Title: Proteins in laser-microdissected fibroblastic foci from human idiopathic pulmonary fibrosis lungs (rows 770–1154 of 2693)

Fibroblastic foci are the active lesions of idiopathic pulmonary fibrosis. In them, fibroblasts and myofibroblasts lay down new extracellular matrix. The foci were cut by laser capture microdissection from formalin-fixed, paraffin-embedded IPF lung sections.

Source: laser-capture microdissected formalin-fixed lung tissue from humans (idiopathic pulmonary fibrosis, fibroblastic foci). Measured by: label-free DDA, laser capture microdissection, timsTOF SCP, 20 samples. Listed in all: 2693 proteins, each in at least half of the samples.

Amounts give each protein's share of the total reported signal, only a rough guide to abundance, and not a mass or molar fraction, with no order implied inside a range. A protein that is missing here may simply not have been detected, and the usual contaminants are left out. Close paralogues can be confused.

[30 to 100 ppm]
• A1BG
• A2ML1
• ABHD14B
• ACADM
• ACO1
• ACOT9
• ACTG1
• ACTR1A
• ADD3
• ADIRF
• AHCYL1
• AHNAK2
• AHSG
• AIF1
• AIFM1
• AKR1C3
• AKR7A2
• ALDH6A1
• ALOX5AP
• ANP32A
• AP3B1
• APEH
• APEX1
• APOA2
• APOH
• APRT
• ARFGAP2
• ARL8B
• ASPH
• ASPN
• ATIC
• ATP2B1
• ATP5F1D
• ATP5PB
• ATP6V0C
• BAG2
• BAZ1B
• BLVRA
• BSN
• C1QA
• C1QB
• C8A
• CAMK2D
• CAPRIN1
• CAST
• CD163
• CD2AP
• CD47
• CD81
• CDC42BPB
• CELSR1
• CEP131
• CHCHD3
• CHMP4B
• CIRBP
• CLTA
• CMA1
• CNP
• CNPY3
• COL21A1
• COLGALT1
• CORO1B
• COX4I1
• CPA4
• CRYZ
• CSRP2
• CST6
• CTBP1
• CTNNB1
• CTSA
• CTSZ
• CYB5R1
• CYBRD1
• CYRIB
• DAD1
• DBI
• DBN1
• DCTN1
• DCTN2
• DCTN3
• DDAH1
• DDX1
• DDX19A
• DDX5
• DECR1
• DNAH6
• DNAI3
• DPYSL4
• DST
• DYNC1LI2
• ECH1
• ECHDC1
• ECHS1
• EFEMP2
• EFHD2
• EIF2S1
• EIF2S2
• EIF2S3
• EIF3A
• EIF3B
• EIF3C
• EIF3E
• EIF3L
• EIF4B
• EIF4H
• EIF5A
• EML4
• ENAH
• EPB41
• ERCC5
• ERGIC1
• ERH
• ERLIN2
• ERP29
• ESYT2
• ETFA
• FABP3
• FABP4
• FAHD1
• FAM120A
• FARP1
• FCGBP
• FERMT3
• FLOT1
• FLOT2
• FSCN1
• GALM
• GGH
• GLG1
• GLIPR2
• GLO1
• GLOD4
• GM2A
• GMFG
• GMPPB
• GNA11
• GNAS
• GNB1
• GNG12
• GNPDA1
• GOT1
• GPD1L
• GPX1
• GRB2
• GSR
• GSS
• H1-3
• H6PD
• HBG1
• HCLS1
• HEBP2
• HIBADH
• HINT1
• HLA-A
• HLA-DRA
• HMGN5
• HNRNPDL
• HNRNPF
• HNRNPH3
• HPGD
• HPRT1
• HSD17B12
• IARS1
• IDH3A
• IGHG4
• IGLV3-21
• IKBIP
• ILF2
• IRAG1
• IST1
• KARS1
• KNG1
• LANCL1
• LCN2
• LDB3
• LGALS7
• LIMCH1
• LIN7C
• LRPPRC
• LRRC59
• LXN
• LYPLA1
• MANF
• MATR3
• MESD
• MFGE8
• MLEC
• MNS1
• MOGS
• MOXD1
• MRC2
• MTPN
• MUSTN1
• MYDGF
• MZB1
• NAGK
• NAMPT
• NAP1L4
• NAPA
• NAPSA
• NCCRP1
• NDRG1
• NDRG2
• NDUFA4
• NIBAN1
• NPC2
• NPNT
• NSFL1C
• NUCB1
• NUDC
• NUMA1
• NUP214
• NUTF2
• ORM1
• OXCT1
• P3H1
• P4HA1
• PACSIN2
• PAFAH1B1
• PAICS
• PAK2
• PCMT1
• PDAP1
• PDHA1
• PDIA5
• PDLIM2
• PDLIM4
• PEA15
• PEPD
• PERP
• PFKM
• PFKP
• PGLS
• PGRMC2
• PLP2
• PML
• PPA1
• PRKAR1A
• PRPF19
• PSMA2
• PSMB2
• PSMB4
• PSMB5
• PSMB6
• PSMB7
• PSMC1
• PSMC2
• PSMC3
• PSMC5
• PSMC6
• PSMD11
• PSMD13
• PSMD2
• PSMD3
• PSMD4
• PSMD5
• PSME2
• PTGES3
• PTGIS
• PTK7
• PTPN1
• PUS7
• PYGL
• QARS1
• QDPR
• RAB10
• RAB23
• RAB3GAP2
• RALGAPA2
• RALY
• RANBP1
• RARS1
• RBBP4
• RBM14
• RBM4
• RCN3
• RDX
• RECQL
• REEP5
• RELA
• RHOG
• RNASE3
• RNPEP
• RPL10
• RPL17
• RPL23
• RPL27
• RPL29
• RPL30
• RPL9
• RPS10
• RPS20
• RPS23
• RPS26
• RUVBL1
• SARNP
• SARS1
• SBDS
• SCARB2
• SCYL1
• SDHA
• SEC13
• SEC24C
• SEC61A1
• SEC61B
• SERBP1
• SERPINB9
• SERPING1
• SET
• SF3B3
• SFN
• SFTPA2
• SH3BGRL
• SH3GL1
• SH3GLB1
• SLC25A11
• SLC25A24
• SLC25A6
• SLC4A1
• SNRNP200
• SNRPA
• SNRPA1
• SNRPD2
• SNTB2
• SNX5
• SNX6
• SNX9
• SOD3
• SORBS3
• SPON1
• SQOR
• SRP9
• SRSF1
• SRSF3
• SRSF6
• SRSF7
• SSBP1
• SSR1
• STAT3
• STMN1
• STRAP
• STS
• STT3A
• STX7
• SUB1
• SUCLA2
• SUCLG2
• SUGT1
• SULT1A1
• SUMO2
• SURF4
• SYNE1
• TARS1
• TBCA
• TES
• TFG
• TGFB1I1
• THBS1
• THY1
• TJP1
• TLN2
• TMED9
• TMEM109
• TMEM63A
• TMX1
• TNKS1BP1
• TTR
• TUBA4A
• TUBB2B
• TWF1
• TXNL1
• UCHL1
• UFL1
• UNC13D
• UPF1
• UQCRC1
• UQCRC2
• USP14
• USP5
• VAMP3
• VAPA
• VAPB
• VPS4B
• VWA5A
• YARS1